## Homo sapiens FAR2 Fatty acyl-CoA reductase 2 [Q96K12]

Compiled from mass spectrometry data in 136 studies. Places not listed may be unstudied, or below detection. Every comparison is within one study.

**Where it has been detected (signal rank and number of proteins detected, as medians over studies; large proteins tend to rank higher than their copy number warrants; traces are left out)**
• NUGC-4 cells | #570 of 2300 (1 study)
• T-REx-293 cells | #1400 of 8900 (1 study)
• SK-BR-3 cells | #1400 of 5600 (1 study)
• low-density neutrophils | #1300 of 3200 (1 study)
• THP-1 cells (Homo sapiens with Mycobacterium marinum) | #1400 of 3100 (1 study)
• skin | #1600 of 3800 (2 studies, 1100 to 2200)
• SU.86.86 cells | #2400 of 7900 (1 study)
• patient-derived tumoroids | #2300 of 6600 (1 study)
• CD4+ T cells | #2700 of 7700 (1 study)
• LS180 cells | #3300 of 11000 (1 study)
• LS1034 cells | #2900 of 7900 (1 study)
• THP-1 cells | #2200 of 4400 (6 studies, 1100 to 4700)
• Flp-In 293 cells | #2900 of 7700 (1 study)
• T cells | #2600 of 5400 (1 study)
• iPSC-derived endothelial cells | #2900 of 6700 (1 study)
• NB4 cells | #2200 of 3800 (1 study)
• HFFF2 cells (Homo sapiens with Human betaherpesvirus 5) | #3100 of 6800 (1 study)
• monocyte-derived macrophages | #2900 of 5700 (3 studies, 2100 to 3700)
• LS174T cells | #3300 of 6000 (1 study)
• lung | #2900 of 4700 (1 study)
• brain microvascular endothelial cells | #3100 of 5300 (1 study)
• KYSE-270 cells | #4000 of 8300 (1 study)
• melanoma | #3800 of 7300 (1 study)
• brain endothelial cells | #4100 of 8500 (1 study)
• THP-1 macrophages (Homo sapiens with Vaccinia virus) | #3800 of 7200 (1 study)
• HUVEC | #3900 of 7500 (4 studies, 2800 to 5400)
• HAP1 cells | #3900 of 7400 (2 studies, 3500 to 4300)
• K029A cells | #3700 of 6600 (1 study)
• HEK293 Flp-In cells | #4200 of 8400 (1 study)
• kidney endothelial cells | #4200 of 8500 (1 study)
• THP-1 macrophages | #3400 of 5600 (4 studies, 3100 to 3900)
• dermal microvascular endothelial cells | #3700 of 6500 (1 study)
• lung endothelial cells | #4300 of 8500 (1 study)
• blood outgrowth endothelial cells | #4200 of 8300 (1 study)
• iPSC-derived neurons | #4000 of 7500 (2 studies, 3200 to 4800)
• BE(2)-C cells | #4000 of 7400 (1 study)
• HL-60 cells | #3500 of 5600 (2 studies, 3200 to 3900)
• HT-29 cells | #4300 of 8000 (4 studies, 1800 to 5800)
• colon goblet cells | #4000 of 6800 (1 study)
• QBI-293 cells | #4100 of 7000 (1 study)
• MCF-7 cells | #4500 of 8200 (2 studies, 4500 to 4600)
• TEX cells | #4100 of 6800 (1 study)
• NCI-H660 cells | #4900 of 9500 (1 study)
• AML cells | #3800 of 5700 (1 study)
• KM12 cells | #4200 of 6700 (1 study)
• fibroblasts (Homo sapiens with Human betaherpesvirus 5) | #4200 of 6900 (1 study)
• aortic endothelial cells | #4700 of 8600 (1 study)
• KBM-7 cells | #4500 of 7500 (1 study)
• HEK293T cells | #4300 of 7100 (8 studies, middle half 3700 to 5500)
• PC-3 cells | #4900 of 9000 (1 study)
• Calu-3 cells (Homo sapiens with Severe acute respiratory syndrome coronavirus 2) | #4500 of 7500 (2 studies)
• umbilical vein endothelial cells | #4100 of 6200 (2 studies, 3800 to 4500)
• intestinal organoid monolayers (Homo sapiens with microbial community) | #4200 of 6300 (1 study)
• PLB-985 cells | #4000 of 5900 (1 study)
• HEK293 cells | #4800 of 8200 (12 studies, middle half 4400 to 5200)
• GP2d cells | #4400 of 6700 (1 study)
• fibroblasts (Homo sapiens with human cytomegalovirus) | #4400 of 6600 (1 study)
• Flp-In T-REx 293 cells | #5000 of 8300 (1 study)
• prostate cancer cells | #5400 of 9600 (1 study)
• induced pluripotent stem cells | #4900 of 7700 (5 studies, 4200 to 5500)
• colon organoids | #4800 of 7400 (1 study)
• HT-1080 cells | #5200 of 8500 (2 studies, 4800 to 5500)
• liver endothelial cells | #5200 of 8400 (1 study)
• WM239A cells | #4800 of 7100 (1 study)
• U937 cells | #5000 of 7300 (1 study)
• placenta barrier model | #5000 of 7200 (1 study)
• 1321N1 cells | #6100 of 11000 (1 study)
• DLD-1 cells | #5700 of 9300 (2 studies, 5600 to 5800)
• PSN1 cells | #5600 of 8900 (1 study)
• cardiac endothelial cells | #5600 of 8400 (1 study)
• MEL202 R625G-DEG cells | #5400 of 7900 (1 study)
• SW1463 cells | #5800 of 8600 (1 study)
• SK-MEL-28 cells | #7000 of 11000 (1 study)
• MDA-MB-468 cells | #7100 of 11000 (1 study)

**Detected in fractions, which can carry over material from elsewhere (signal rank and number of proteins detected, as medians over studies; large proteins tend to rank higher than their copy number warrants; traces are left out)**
• SK-BR-3 cells, membranes | #420 of 2500 (1 study)

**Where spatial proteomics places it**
• peroxisome | Flp-In 293 cells, HEK293 cells, THP-1 cells
• nucleosol (UniProt gives peroxisome) | HCC827 cells

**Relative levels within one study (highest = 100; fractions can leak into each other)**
• large intestine cancer cell lines 100, kidney cancer cell lines 56, upper aerodigestive tract cancer cell lines 46, esophagus cancer cell lines 18
• SK-BR-3 cells 100, HCC70 cells 29, LCC2 cells 24, BT-549 cells 16, down to MCF7 cells 10
• SUP-B15 cells 100, CCRF-CEM cells 93, MOLT-17 cells 74, MOLT-16 cells 73, down to MN-60 cells 17
• SU.86.86 cells 100, KYSE-270 cells 35
• SK-BR-3 cells membranes 100
• NOMO-1 cells 100, MOLM-16 cells 62, K562 cells 21
• fractions of HEK293T cells: REEP5-positive ER membrane vesicles 100, microsomes 34, whole 13
• fractions of HEK293T cells: SEC61b-positive ER membrane vesicles 100, microsomes 41, whole 19

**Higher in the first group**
• human HEK293 cells | AOX expression in COX6B1 knockout vs COX6B1 knockout | 2.2-fold (n=3)
• human HFF-1 foreskin fibroblasts | HCMV infection (72 h) vs mock, in ZAP knockout cells | quantified only in KO HCMV 72h (n=4)
• human iPSC-derived NGN2-induced glial-free excitatory neurons (igNeurons) differentiated from iPSCs | 9 days of differentiation vs undifferentiated iPSCs | 2.5-fold (n=3)
• human iPSC-derived NGN2-induced glial-free excitatory neurons (igNeurons) differentiated from iPSCs | day 40 neurons vs undifferentiated iPSCs | 4.2-fold (n=3)
• human induced pluripotent stem cells 201B7 vs human dermal fibroblasts HDF1388 in culture | iPSC 201B7 vs parental dermal fibroblasts | quantified only in iPSC (n=3)
• human induced pluripotent stem cells differentiated into keratinocytes in culture | passage 0 vs day 17 of differentiation | 2.7-fold (n=5)
• human Ff-I01 iPSCs differentiated into hepatocyte-like cells in 2D culture | day 17 of differentiation vs day 0 iPSCs | 3.8-fold (n=2)
• human Ff-I01 iPSCs differentiated into hepatocyte-like cells in 2D culture | day 21 of differentiation vs day 0 iPSCs | 3.9-fold (n=3)
• human JMSU1 bladder cancer cells | erdafitinib-resistant vs parental | 1.7-fold (n=3)
• early-stage non-small cell lung cancer tumours | large cell neuroendocrine carcinoma vs adenocarcinoma | 1.3-fold (n=10)
• human MM1.S multiple myeloma cells | dexamethasone vs solvent control | 2.8-fold (n=4)
• human MM1.S multiple myeloma cells | dexamethasone plus spironolactone 10 µM vs solvent control | 2.7-fold (n=4)
• surface proteins of human monocyte-derived macrophages differentiated in culture from CD14+ blood monocytes | interleukin-4 (M2a polarisation) vs M-CSF-only control | 2.4-fold (n=2)
• human PC3 cells | compound T (48 h) vs DMSO | 2.4-fold (n=3)
• in vitro differentiated human SGBS adipocytes | rosiglitazone vs DMSO (4 days) | 5-fold (n=4)
• in vitro differentiated human SGBS adipocytes | 10 µM AKR1C1 inhibitor vs DMSO (4 days) | 2-fold (n=4)
• in vitro differentiated human SGBS adipocytes | 10 µM BPS vs DMSO (4 days) | 3.9-fold (n=4)
• in vitro differentiated human SGBS adipocytes | 10 µM TBBPS vs DMSO (4 days) | 4-fold (n=4); this study has 5 more such comparisons
• human SH-SY5Y neuroblastoma cells | differentiation for 10 days vs undifferentiated, wild type | 6.7-fold (n=3)
• human SK-N-BE2 neuroblastoma cells expressing Cas9 | MPP8 knockout vs non-targeting control | 1.7-fold (n=3)
• PMA-differentiated human THP-1 macrophages | MVA infection (12 h) vs mock-infected (12 h) | 1.4-fold (n=2)
• PMA-differentiated human THP-1 macrophages vs human THP-1 cells | PMA-differentiated M0 macrophages vs undifferentiated THP-1 monocytes | 1.6-fold (n=3)
• PMA-differentiated human THP-1 macrophages | M2-like polarization (IL-4 + IL-13) vs M0 macrophages | 1.9-fold (n=3)
• human umbilical vein endothelial cells (HUVEC) cultured under flow or static conditions | laminar shear stress vs static | 1.6-fold (n=4)
• human umbilical vein endothelial cells (HUVEC) cultured under flow or static conditions | oscillatory shear stress vs static | 1.8-fold (n=4)

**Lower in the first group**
• human Calu-3 lung adenocarcinoma cells | ancestral SARS-CoV-2 (7 days) vs UV-inactivated ancestral virus | 1.3-fold (n=3)
• human Calu-3 lung adenocarcinoma cells | ancestral SARS-CoV-2 (7 days) vs not infected | 1.3-fold (n=3)
• embryoid bodies differentiated from human hi12 iPSCs vs human hi12 induced pluripotent stem cells | embryoid bodies vs iPSCs | 2.6-fold (n=3)
• embryoid bodies differentiated from human H9 embryonic stem cells vs human H9 embryonic stem cells | embryoid body differentiation vs undifferentiated stem cells | 2.1-fold (n=3)
• embryoid bodies differentiated from human HS980 embryonic stem cells vs human HS980 embryonic stem cells | embryoid body differentiation vs undifferentiated stem cells | 1.4-fold (n=3)
• human HCT-116 colon cancer cells | CB039 (24 h) vs DMSO | 1.8-fold (n=4)
• human HCT-116 colon cancer cells | CB093 (24 h) vs DMSO | 1.7-fold (n=4)
• crude chromatin fraction of human HEK293 cells | heat shock vs control | 1.5-fold (n=3)
• crude chromatin fraction of human HEK293 cells | heat shock followed by recovery vs control | 1.5-fold (n=3)
• human HEK293 cells | BI03058451 (1 µM, 24 h) vs DMSO | 1.6-fold (n=3)
• human HEK293 cells | cycloheximide (100 µg/ml, 24 h) vs DMSO | 1.6-fold (n=3)
• human HEK293 cells | CC-885 (1 µM, 24 h) vs DMSO | 1.5-fold (n=3)
• human HEK293 cells | COX6B1 knockout vs wild type | 4.6-fold (n=3)
• human HEK293 cells | ATP5F1B knockout vs wild type | 2.6-fold (n=3)
• human HEK293 cells | SDHA knockout vs control | 2.5-fold (n=3)
• human HEK293 wild-type cells | hypoxia (1% O2, 1 week) vs normoxia (21% O2) | 2.4-fold (n=3)
• human HEK cells with inducible His-tagged SPG7 | doxycycline-induced SPG7 E409Q vs uninduced (DMSO) | 1.7-fold (n=5)
• human HEK293T cells | MLN4924 (2 µM, 24 h) vs DMSO | 2.7-fold (n=3)
• human HEK293T cells | chronic heat stress 39 °C for 1 day vs 37 °C, Hsp90α knockout | 8.9-fold (n=3)
• human HEK293T cells | chronic heat stress 39 °C for 4 days vs 37 °C, Hsp90α knockout | 5.2-fold (n=3)
• human HEK293T cells | chronic heat stress 39 °C for 1 day vs 37 °C, Hsp90β knockout | 7.1-fold (n=3)
• human HEK293T cells | chronic heat stress 39 °C for 4 days vs 37 °C, Hsp90β knockout | 3.5-fold (n=3)
• human HL-60 clone 15 cells | sodium butyrate plus IL-5 (5 days) vs undifferentiated | 2.7-fold (n=4)
• human HT-29 colorectal adenocarcinoma cells | 50 µM mitragynine (24 h) vs DMSO vehicle | 1.5-fold (n=5)
• induced hepatocytes differentiated from human iPSCs in culture vs human induced pluripotent stem cells | induced hepatocytes vs iPSCs, both control | quantified only in iPSC control (n=5)
• H9 human embryonic stem cells differentiating into induced neurons by NGN2 induction | day 1 vs day 0 of neuronal differentiation | 1.4-fold (n=2)
• H9 human embryonic stem cells differentiating into induced neurons by NGN2 induction | day 2 vs day 0 of neuronal differentiation | 4.3-fold (n=2)
• H9 human embryonic stem cells differentiating into induced neurons by NGN2 induction | day 4 vs day 0 of neuronal differentiation | 17-fold (n=2)
• H9 human embryonic stem cells differentiating into induced neurons by NGN2 induction | day 6 vs day 0 of neuronal differentiation | 14-fold (n=2); this study has 3 more such comparisons
• human iPSC-derived cells carrying doxycycline-inducible NGN2, cultured feeder-free | day 7 of neuronal induction vs undifferentiated iPSCs | quantified only in iPSC (n=3)
• human induced pluripotent stem cells differentiated into keratinocytes in culture | day 17 of differentiation vs day 0 | 3.7-fold (n=5)
• human KOLF2.1J iPSCs differentiated into neurons in culture | day 3 of neuronal differentiation vs undifferentiated iPSCs | 4.8-fold (n=5)
• human KOLF2.1J iPSCs differentiated into neurons in culture | day 7 of neuronal differentiation vs undifferentiated iPSCs | quantified only in day 0 (n=5)
• human KOLF2.1J iPSCs differentiated into neurons in culture | day 10 of neuronal differentiation vs undifferentiated iPSCs | 4.9-fold (n=5)
• human KOLF2.1J iPSCs differentiated into neurons in culture | day 14 of neuronal differentiation vs undifferentiated iPSCs | 4.6-fold (n=5); this study has 2 more such comparisons
• human iPSC-derived (KOLF2.1J) neurons differentiated for 21 days | H1N1 (MOI 5, 48 h) vs mock infection | 1.7-fold (n=3)
• human iPSC-derived (KOLF2.1J) neurons differentiated for 21 days | HSV-1 (MOI 0.1, 5 days) vs mock infection | 2.1-fold (n=3)
• human Ff-I01 iPSCs differentiated into hepatocyte-like cells in 2D culture | day 7 of differentiation vs day 0 iPSCs | 1.9-fold (n=3)
• human Ff-I01 iPSCs differentiated into hepatocyte-like cells in 2D culture | day 9 of differentiation vs day 0 iPSCs | 2.3-fold (n=3)
• human Ff-I01 iPSCs differentiated into hepatocyte-like cells in 2D culture | day 11 of differentiation vs day 0 iPSCs | 2.9-fold (n=3)
• human Ff-I01 iPSCs differentiated into hepatocyte-like cells in 2D culture | day 13 of differentiation vs day 0 iPSCs | 3.2-fold (n=3)
• human jejunal enteroids derived from adult stem cells | apical-out suspension culture vs Matrigel culture, both in differentiation medium for 6 days | quantified only in Matrigel enteroids (n=4)
• human K029A melanoma cells | chronic BRAF-inhibitor resistant vs parental, both DMSO-treated | 3.1-fold (n=3)
• human MP41 uveal melanoma cells expressing Cas9 with a doxycycline-inducible CDS2 sgRNA | doxycycline-induced CDS2 knockout vs DMSO vehicle | 3-fold (n=3)
• human OE33 oesophageal adenocarcinoma cells | radioresistant OE33R vs parental radiosensitive OE33P | 1.7-fold (n=4)
• human OMM2.5 uveal melanoma cells expressing Cas9 with a doxycycline-inducible CDS2 sgRNA | doxycycline-induced CDS2 knockout vs DMSO vehicle | 3.1-fold (n=3)
• human PaTu-8902 pancreatic cancer cells | 5 uM brequinar (24 h) vs DMSO | 1.4-fold (n=3)
• human PaTu-8902 pancreatic cancer cells | 500 nM brequinar (7 days) vs DMSO | 1.7-fold (n=3)
• human PaTu-8902 pancreatic cancer cells | 5 uM brequinar (7 days) vs DMSO | 3.9-fold (n=3)
• human PSN1 pancreatic cancer cells | JNJ-64619178 plus indisulam (96 h) vs DMSO | 1.7-fold (n=8)
• human SEM B-cell acute lymphoblastic leukemia cells carrying an auxin-inducible degron on CTCF | CTCF degradation by IAA (24 h) vs untreated | 1.6-fold (n=3)
• human SEM B-cell acute lymphoblastic leukemia cells carrying an auxin-inducible degron on CTCF | CTCF degradation by IAA (48 h) vs untreated | 1.5-fold (n=3)
• in vitro differentiated human SGBS adipocytes | 10 µM TBBPA vs DMSO (8 days) | 1.8-fold (n=4)
• human SW1222 colorectal cancer cells | hypoxia vs normoxia, both at pH 6.4 | 5-fold (n=3)
• human SW1222 colorectal cancer cells | acidic pH 6.4 vs pH 7.4, both in hypoxia | 11-fold (n=3)
• syncytiotrophoblasts differentiated in culture from human trophoblast stem cells | BAP1 overexpression vs control, after syncytiotrophoblast differentiation | 1.7-fold (n=3)
• human U937 promonocytic cells | DON plus prostratin vs untreated | 1.8-fold (n=3)

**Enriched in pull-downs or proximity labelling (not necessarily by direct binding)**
• Strep-Tactin pull-downs from human HEK293 Jump-In cells expressing Strep-HA tagged bait | SLC6A8 wild-type pull-down vs GFP alone | 23-fold (n=2)
• pull-downs from nuclear and chromatin lysates of human THP-1 cells | CDK11 pull-down vs rabbit IgG, OTS964-treated cells | quantified only in CDK11 OTS964 (n=3)
• APEX2 proximity-labelling streptavidin pull-downs from human U2OS Flp-In T-REx cells expressing mitochondria-anchored FRB-FIS1 | APEX2-ULK1-K46I vs APEX2 alone, both tethered to mitochondria | quantified only in ULK1 K46I (n=3)

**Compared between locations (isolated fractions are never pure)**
• human HEK293T cells expressing cleavable epitope-tagged SEC61b | microsomes vs cell lysate | 2.1-fold higher (n=3)
• Homo sapiens | HUVECs vs iPSCs | 1.9-fold higher (n=3)